## Arhgef17 – Rho guanine nucleotide exchange factor 17, Mus musculus [Q80U35]

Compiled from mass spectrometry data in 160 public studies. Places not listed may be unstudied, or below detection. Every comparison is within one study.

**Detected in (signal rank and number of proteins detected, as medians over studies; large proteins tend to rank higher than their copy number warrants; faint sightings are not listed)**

glomeruli	no. 420 of 9700 (1 study)
mesangial cells	no. 420 of 3500 (1 study)
MIN6 cells	no. 1200 of 8300 (1 study)
kidney glomerulus	no. 1300 of 8800 (1 study)
podocytes	no. 1200 of 5500 (2 studies, 940 to 1400)
fibroblasts	no. 1700 of 7900 (1 study)
lens fiber cells	no. 1000 of 2400 (1 study)
glomerulus	no. 1600 of 5100 (4 studies, 340 to 2200)
thoracic aorta	no. 2100 of 7900 (1 study)
sciatic nerve	no. 2400 of 6700 (4 studies, 1500 to 3300)
dorsal root ganglion	no. 2900 of 7900 (3 studies, 2800 to 3800)
tenocytes	no. 2600 of 6200 (1 study)
aorta	no. 2200 of 4400 (3 studies, 310 to 3100)
embryonic fibroblasts	no. 2800 of 6600 (14 studies, middle half 2400 to 3500)
primary neurons	no. 3300 of 9200 (1 study)
midbrain	no. 2500 of 5100 (1 study)
brain endothelial cells	no. 3200 of 7200 (1 study)
MH22a cells	no. 3000 of 6300 (1 study)
lung	no. 3100 of 6300 (14 studies, middle half 2500 to 3500)
olfactory bulb	no. 2900 of 5200 (2 studies, 2000 to 3800)
hippocampus	no. 2900 of 5400 (18 studies, middle half 2500 to 3100)
pericytes	no. 2900 of 5000 (1 study)
lung adenocarcinoma cells	no. 3000 of 5500 (1 study)
NIH-3T3 cells	no. 3000 of 5700 (3 studies, 1900 to 4200)
ovary	no. 3400 of 6900 (2 studies, 2600 to 4200)
dentate gyrus	no. 2600 of 3800 (2 studies, 1900 to 3300)
adipose tissue	no. 3400 of 6500 (1 study)
heart left ventricle	no. 3100 of 5100 (2 studies, 3000 to 3200)
kidney medullary cells	no. 2800 of 4200 (1 study)
ML-1 cells	no. 3700 of 7100 (1 study)
brain	no. 3700 of 7100 (14 studies, middle half 3100 to 4200)
thymus	no. 4000 of 7900 (2 studies, 3300 to 4600)
prefrontal cortex	no. 3500 of 6200 (3 studies, 3500 to 4300)
retina	no. 3700 of 6700 (4 studies, 2400 to 4900)
visceral adipose tissue	no. 3600 of 6400 (2 studies, 2800 to 4400)
pancreatic islets	no. 3800 of 7200 (4 studies, 2500 to 4200)
cardiomyocytes	no. 3400 of 5800 (2 studies, 3300 to 3600)
large intestine	no. 3900 of 7300 (1 study)
subcutaneous adipose tissue	no. 4300 of 8700 (1 study)
liver	no. 3600 of 6100 (4 studies, 1200 to 5300)
C2C12 cells	no. 3600 of 6100 (2 studies, 3300 to 3800)
lung fibroblasts	no. 3900 of 7100 (1 study)
E0771 cells	no. 3600 of 6000 (1 study)
subcutaneous white adipose tissue	no. 3600 of 6100 (1 study)
thalamus	no. 4400 of 8800 (1 study)
striatum	no. 4100 of 7200 (4 studies, 2600 to 5300)
stomach	no. 4300 of 7700 (2 studies, 3800 to 4800)
hypothalamus	no. 4200 of 7100 (3 studies, 4100 to 4500)
cerebral cortex	no. 4200 of 7000 (3 studies, 3100 to 4900)
kidney	no. 4300 of 7400 (6 studies, 3400 to 5300)
cortical neurons	no. 4600 of 8600 (1 study)
brown adipose tissue	no. 4500 of 7900 (1 study)
colon	no. 4900 of 9400 (2 studies, 3900 to 6000)
gonadal adipose tissue	no. 4200 of 6400 (1 study)
primary myoblasts	no. 4100 of 6000 (1 study)
hippocampal neurons	no. 4500 of 7300 (2 studies, 4500 to 4600)
testis	no. 5300 of 9600 (2 studies, 5200 to 5400)
cortical astrocytes	no. 4500 of 6500 (1 study)
spleen	no. 5000 of 8300 (5 studies, 3000 to 5900)
gonadal white adipocytes	no. 4900 of 7600 (1 study)
spermatogonia	no. 4800 of 7300 (1 study)
forebrain	no. 5000 of 7600 (1 study)
somites	no. 5000 of 7500 (1 study)
anterior presomitic mesoderm	no. 5000 of 7500 (1 study)
pancreatic cancer cells	no. 5000 of 7100 (1 study)

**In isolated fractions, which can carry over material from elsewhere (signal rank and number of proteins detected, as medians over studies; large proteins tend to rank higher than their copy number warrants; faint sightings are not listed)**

brain, nucleus	no. 680 of 3100 (1 study)

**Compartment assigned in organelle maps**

plasma membrane	liver

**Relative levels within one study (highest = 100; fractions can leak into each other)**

mesangial cells 100, podocytes 34
sciatic nerve 100, dorsal root ganglion 71, paw skin 35, dorsal spinal cord 25
hippocampus 100, septum 84, tectum 73, olfactory bulb 68, down to cerebellum 48

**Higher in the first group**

valinomycin vs vehicle — mouse NIH-3T3 fibroblasts — quantified only in Valinomycin (n=3)

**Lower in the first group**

LmnaG609G/G609G progeria (Mmp13+/+) vs wild type — aortic arch of 10-week-old mice (formalin-fixed, paraffin-embedded) — 1.7-fold (n=5)
day 3 vs day 0 of reprogramming, wild-type — mouse embryonic fibroblasts and early iPSC colonies during reprogramming with Yamanaka factors — 2.1-fold (n=3)
day 3 vs day 0 of reprogramming, CYLD-deficient — mouse embryonic fibroblasts and early iPSC colonies during reprogramming with Yamanaka factors — 1.6-fold (n=3)
Kras G12D induction (doxycycline 24 h) vs uninduced — RNA-crosslinked protein interface fraction (OOPS) of mouse iKras pancreatic ductal adenocarcinoma cells — 1.7-fold (n=6)
24 h 2D culture of primary hepatocytes vs whole liver — primary hepatocytes isolated from liver of adult male C57BL/6NTac mice and 2D-cultured vs liver of adult male C57BL/6NTac mice — quantified only in Liver (n=8)

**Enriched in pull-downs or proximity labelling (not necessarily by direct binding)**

Homer1 intrabody-TurboID vs control TurboID — biotinylated proteins captured from hippocampal CA1 pyramidal neurons of mice — 7-fold (n=4)
BirA*-ponsin proximity labelling vs BirA* alone — streptavidin pull-downs of biotinylated proteins from mouse im-PSC-C2 pancreatic fibroblasts — quantified only in Ponsin bait (n=3)
PSD-targeted TurboID vs no TurboID — streptavidin pull-downs from somatosensory cortex of Sim1-Cre mice (layer 5 PT neurons) — quantified only in Sim1 PSD (n=2)
Anxa1-Cre APEX2 pull-down vs Cre-negative control, Lrrk2 G2019S vehicle — streptavidin pull-downs of APEX2-biotinylated proteins from the striatum of adult mice with Anxa1-Cre-targeted dopamine axons — 300-fold (n=3)

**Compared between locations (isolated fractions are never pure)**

dorsal spinal cord vs dorsal root ganglia — Mus musculus — 2.8-fold lower (n=6)
kidney vs brain — Mus musculus — 1.3-fold lower (n=2)
liver vs brain — Mus musculus — 1.7-fold lower (n=2)
lung vs liver, ZT7 — Mus musculus nuclear extract — 9.5-fold higher (n=3)

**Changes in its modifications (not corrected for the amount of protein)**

S142 phosphorylation (Q80U35): TNF vs untreated, both insulin-stimulated — mouse 3T3-L1 adipocytes differentiated in culture — 2.1-fold higher (n=4)
S324 phosphorylation (Q80U35): chronic insulin vs untreated, both insulin-stimulated — mouse 3T3-L1 adipocytes differentiated in culture — 4.6-fold lower (n=4)
S381 phosphorylation (Q80U35): insulin (100 nM, 10 min) vs no insulin, in TNF-treated cells — mouse 3T3-L1 adipocytes differentiated in culture — 3.2-fold lower (n=4)
S412 phosphorylation (Q80U35): insulin (100 nM, 10 min) vs no insulin, in MPQ-treated cells — mouse 3T3-L1 adipocytes differentiated in culture — 2.4-fold higher (n=4)
S414 phosphorylation (Q80U35): insulin stimulation vs no insulin, both untreated — 3T3-L1 adipocytes differentiated in culture from fibroblasts — 1.7-fold higher (n=4)
S414 phosphorylation (Q80U35): TNF vs untreated, both unstimulated — mouse 3T3-L1 adipocytes differentiated in culture — 1.6-fold higher (n=4)
S414 phosphorylation (Q80U35): day 3 vs day 1 after plating, Erk1 R84H — mouse NIH3T3 cell clones stably expressing human Erk1 — 5.2-fold lower (n=3)
S414 phosphorylation (Q80U35): BVD-523 vs no inhibitor, Erk1 R84S, day 3 — mouse NIH3T3 cell clones stably expressing human Erk1 — 4.9-fold lower (n=3)
S414 phosphorylation (Q80U35): Fgfr2 lacking exon 18 overexpression vs GFP — mouse NMuMG mammary epithelial cells stably expressing the indicated construct — 1.5-fold higher (n=4)
S486 phosphorylation (Q80U35): insulin (100 nM, 10 min) vs no insulin, in control cells — mouse 3T3-L1 adipocytes differentiated in culture — 1.6-fold higher (n=6)
S486 phosphorylation (Q80U35): insulin (100 nM, 10 min) vs no insulin, in dexamethasone-treated cells — mouse 3T3-L1 adipocytes differentiated in culture — 1.6-fold higher (n=4)
S486 phosphorylation (Q80U35): insulin (100 nM, 10 min) vs no insulin, in MPQ-treated cells — mouse 3T3-L1 adipocytes differentiated in culture — 1.8-fold higher (n=4)
S486 phosphorylation (Q80U35): insulin (100 nM, 10 min) vs no insulin, in antimycin A-treated cells — mouse 3T3-L1 adipocytes differentiated in culture — 1.7-fold higher (n=4); this study has 4 more such comparisons
S728 phosphorylation (Q80U35): TNF vs untreated, both insulin-stimulated — mouse 3T3-L1 adipocytes differentiated in culture — 1.8-fold higher (n=4)
S728 phosphorylation (Q80U35): pilocarpine-induced status epilepticus vs mock treatment, both 4 h after, diazepam given to both — hippocampus of adult male C57BL/6N mice — 1.3-fold higher (n=4)
S79 phosphorylation (Q80U35): TNF vs untreated, both insulin-stimulated — mouse 3T3-L1 adipocytes differentiated in culture — 2.3-fold higher (n=4)
S79 phosphorylation (Q80U35): TNF vs untreated, both unstimulated — mouse 3T3-L1 adipocytes differentiated in culture — 2.1-fold higher (n=4)
S79 phosphorylation (Q80U35): 4OHT induction of cRAF-ErT2 (2 h) vs non-induced, both with DMSO — Erk1-knockout, Erk2-null mouse embryonic stem cells expressing analogue-sensitive Erk2 Q103A and inducible cRAF-ErT2 — 1.7-fold lower (n=3)
S79 phosphorylation (Q80U35): pilocarpine-induced status epilepticus vs mock treatment, both 24 h after, diazepam given to both — hippocampus of adult male C57BL/6N mice — 1.4-fold higher (n=4)
S79 phosphorylation (Q80U35): BVD-523 vs no inhibitor, wild-type Erk1, day 3 — mouse NIH3T3 cell clones stably expressing human Erk1 — 4.5-fold lower (n=3)
S79 phosphorylation (Q80U35): BVD-523 vs no inhibitor, Erk1 R84S, day 3 — mouse NIH3T3 cell clones stably expressing human Erk1 — 3.7-fold lower (n=3)
S822 phosphorylation (Q80U35): TNF vs untreated, both insulin-stimulated — mouse 3T3-L1 adipocytes differentiated in culture — 2.1-fold higher (n=4)
S906 phosphorylation (Q80U35): BCNU and auranofin (2 h) vs untreated, both without insulin — 3T3-L1 adipocytes differentiated in culture from fibroblasts — 1.9-fold lower (n=4)
S906 phosphorylation (Q80U35): BCNU and auranofin (2 h) vs untreated, both stimulated with insulin — 3T3-L1 adipocytes differentiated in culture from fibroblasts — 1.7-fold lower (n=4)
S906 phosphorylation (Q80U35): insulin (100 nM, 10 min) vs no insulin, in control cells — mouse 3T3-L1 adipocytes differentiated in culture — 1.7-fold lower (n=6)
S906 phosphorylation (Q80U35): TNF vs untreated, both insulin-stimulated — mouse 3T3-L1 adipocytes differentiated in culture — 1.8-fold higher (n=4)
S906 phosphorylation (Q80U35): HBSS starvation (1 h) vs fed DMEM, in ULK1-re-expressing cells — ULK1/ULK2 double knockout mouse embryonic fibroblasts — 1.9-fold lower (n=5)
S906 phosphorylation (Q80U35): enalapril and metoprolol vs saline, in sham-operated mice — left ventricle tissue of adult mice — 2-fold higher (n=6)
S906 phosphorylation (Q80U35): TrkC D240A;D242A knock-in vs wild type — hippocampus of 4-week-old mice — 1.8-fold higher (n=4)
S922 phosphorylation (Q80U35): TrkC D240A;D242A knock-in vs wild type — cortex of 4-6 week-old mice — 1.3-fold lower (n=4)
S994 phosphorylation (Q80U35): insulin (100 nM, 10 min) vs no insulin, in control cells — mouse 3T3-L1 adipocytes differentiated in culture — 2.9-fold lower (n=6)
S994 phosphorylation (Q80U35): insulin (100 nM, 10 min) vs no insulin, in dexamethasone-treated cells — mouse 3T3-L1 adipocytes differentiated in culture — 1.6-fold lower (n=4)
S994 phosphorylation (Q80U35): insulin (100 nM, 10 min) vs no insulin, in MPQ-treated cells — mouse 3T3-L1 adipocytes differentiated in culture — 2.6-fold lower (n=4)
S994 phosphorylation (Q80U35): dexamethasone vs untreated, both insulin-stimulated — mouse 3T3-L1 adipocytes differentiated in culture — 2.4-fold higher (n=4)
T170 phosphorylation (Q80U35): chronic insulin vs untreated, both insulin-stimulated — mouse 3T3-L1 adipocytes differentiated in culture — 2.1-fold lower (n=4)
T170 phosphorylation (Q80U35): TNF vs untreated, both unstimulated — mouse 3T3-L1 adipocytes differentiated in culture — 2.4-fold higher (n=4)
T329 phosphorylation (Q80U35): dexamethasone vs untreated, both unstimulated — mouse 3T3-L1 adipocytes differentiated in culture — 2.4-fold higher (n=4)
T692 phosphorylation (Q80U35): TNF vs untreated, both insulin-stimulated — mouse 3T3-L1 adipocytes differentiated in culture — 1.6-fold higher (n=4)
T695 phosphorylation (Q80U35): BCNU and auranofin (2 h) vs untreated, both without insulin — 3T3-L1 adipocytes differentiated in culture from fibroblasts — 1.8-fold lower (n=4)
T695 phosphorylation (Q80U35): TNF vs untreated, both insulin-stimulated — mouse 3T3-L1 adipocytes differentiated in culture — 1.6-fold higher (n=4)
Y374 phosphorylation (Q80U35): chronic insulin vs untreated, both insulin-stimulated — mouse 3T3-L1 adipocytes differentiated in culture — 2.7-fold higher (n=4)
Y410 phosphotyrosine (Q80U35): Fgfr2 lacking exon 18 vs full-length Fgfr2 — mouse NMuMG mammary epithelial cells stably expressing the indicated construct — 2.6-fold lower (n=3)